Title: Bos taurus Interferon-induced protein with tetratricopeptide repeats 5 (IFIT5) [Q17QZ9]

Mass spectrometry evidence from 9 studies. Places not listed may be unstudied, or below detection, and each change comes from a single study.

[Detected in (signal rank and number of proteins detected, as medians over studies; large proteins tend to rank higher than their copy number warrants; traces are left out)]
• MDBK cells (Bos taurus with Caprine alphaherpesvirus 1)  no. 510 of 3100 (1 study)
• endometrial epithelial cells  no. 470 of 1700 (1 study)
• granulosa cells  no. 750 of 4100 (1 study)
• MDBK cells  no. 760 of 3100 (1 study)
• submandibular gland  no. 1500 of 3100 (1 study)
• kidney  no. 2100 of 5200 (1 study)
• testis  no. 2000 of 4400 (1 study)
• anterior pituitary  no. 2200 of 3800 (1 study)
• myoblasts  no. 2600 of 4800 (1 study)
• arcuate nucleus  no. 2800 of 4300 (1 study)